Erc1 (ELKS/Rab6-interacting/CAST family member 1) in Rattus norvegicus

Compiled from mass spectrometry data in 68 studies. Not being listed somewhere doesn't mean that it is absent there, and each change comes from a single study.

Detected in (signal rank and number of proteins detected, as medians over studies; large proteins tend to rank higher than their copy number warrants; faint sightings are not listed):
* cultured neuronal cells | #420 of 6300 (1 study)
* neurointermediate lobe of pituitary | #550 of 7400 (2 studies, 450 to 650)
* lateral septum | #420 of 3800 (1 study)
* cortical neurons | #550 of 3300 (2 studies, 520 to 580)
* cerebellum molecular layer | #1100 of 5100 (1 study)
* visual cortex | #670 of 1900 (1 study)
* spinal cord | #1400 of 6600 (3 studies, 890 to 3600)
* oligodendrocyte precursor cells | #1100 of 3400 (1 study)
* heart | #1300 of 4400 (7 studies, 600 to 3000)
* left ventricle | #1600 of 5400 (1 study)
* right ventricle | #1600 of 5300 (1 study)
* heart ventricle | #1100 of 2100 (1 study)
* INS-1E cells | #2400 of 10000 (1 study)
* INS-1 832/13 cells | #1400 of 3200 (1 study)
* medial prefrontal cortex | #1700 of 4500 (1 study)
* Sertoli cells | #1700 of 4400 (1 study)
* cardiomyocytes | #1600 of 4000 (3 studies, 800 to 1800)
* R28 cells | #1700 of 4200 (1 study)
* left atrium | #2000 of 5600 (1 study)
* skeletal muscle | #1600 of 3400 (1 study)
* spermatids | #1800 of 4200 (1 study)
* heart left ventricle | #1600 of 3300 (4 studies, 870 to 2500)
* right atrium | #2100 of 5700 (1 study)
* RCS cells | #1600 of 3400 (1 study)
* hippocampus | #2000 of 4800 (5 studies, 950 to 3700)
* cerebellar white matter | #2000 of 4900 (1 study)
* kidney | #2500 of 7300 (3 studies, 1300 to 3400)
* bone marrow mesenchymal stromal cells | #2500 of 7300 (1 study)
* heart primordium | #2500 of 7200 (1 study)
* nucleus accumbens | #2300 of 5900 (2 studies, 1400 to 3200)
* INS-1 cells | #2200 of 5000 (1 study)
* cerebral cortex | #2000 of 3900 (1 study)
* liver | #2000 of 3900 (6 studies, 870 to 2800)
* lung | #2900 of 7600 (2 studies, 2300 to 3400)
* primitive heart tube | #2800 of 7100 (1 study)
* PC12 cells | #2200 of 3900 (1 study)
* spermatocytes | #2400 of 4300 (1 study)
* glomerulus | #2900 of 6200 (1 study)
* NR8383 cells | #2900 of 6000 (1 study)
* medial amygdala | #2500 of 4500 (1 study)
* astrocytes | #2300 of 3700 (1 study)
* brain | #2300 of 3600 (4 studies, 570 to 3100)
* frontal cortex | #2900 of 5800 (2 studies, 2900 to 3000)
* atrial cardiomyocytes | #2700 of 4400 (1 study)
* testis | #3500 of 5600 (1 study)
* trigeminal ganglion | #3400 of 4800 (1 study)
* kidney tubules | #4000 of 5900 (1 study)

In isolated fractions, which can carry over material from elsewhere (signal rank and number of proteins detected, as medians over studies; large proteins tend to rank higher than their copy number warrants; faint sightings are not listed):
* cultured neurons, membranes | #220 of 2300 (1 study)
* INS-1E cells, nucleus | #1100 of 9300 (1 study)
* hippocampus, synaptoneurosomes | #800 of 3800 (1 study)
* INS-1E cells, membranes | #2700 of 9300 (1 study)

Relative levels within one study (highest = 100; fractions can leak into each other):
* skeletal muscle 100, lung 62, testis 34, kidney 34
* fractions of INS-1E cells: nucleus 100, whole 25, cytoplasm 22, membranes 19

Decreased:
* angiotumoroids of primary rat breast tumor cells co-cultured with adipose-derived microvascular fragments in low-attachment culture vs spheroids of rat adipose-derived microvascular fragments grown in low-attachment culture; angiotumoroid (tumor cells plus microvascular fragments) vs microvascular fragment spheroid: 1.5-fold (n=4)

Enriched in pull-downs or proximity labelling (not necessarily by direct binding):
* GST-14-3-3 epsilon pull-downs from cortical neuron lysate of embryonic rats; wild-type 14-3-3 pull-down vs K49E mutant 14-3-3 pull-down, both with vehicle: quantified only in WT vehicle (n=3)

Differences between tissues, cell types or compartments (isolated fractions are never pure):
* femoral bone tissue of rats; defect callus with scaffold vs contralateral bone, non-diabetic rats, 21 days: 1.5-fold higher (n=4)
* femoral bone tissue of rats; defect callus with scaffold vs contralateral bone, diabetic rats, 21 days: 1.4-fold higher (n=4)
* Rattus norvegicus INS-1E cells; membrane fraction vs total lysate: 1.6-fold lower (n=3)
* Rattus norvegicus INS-1E cells; nucleus vs total lysate: 3.8-fold higher (n=3)
* Rattus norvegicus; tubules vs glomeruli, after ex vivo perifusion: 3.1-fold lower (n=3)
* heart tissue of rats; left atrium vs left ventricle: 1.6-fold lower (n=3)
* Rattus norvegicus; lung vs kidney: 1.7-fold higher (n=4)
* heart tissue of rats; right atrium vs right ventricle: 1.8-fold lower (n=3)
* Rattus norvegicus; leg muscle vs kidney: 3.2-fold higher (n=4)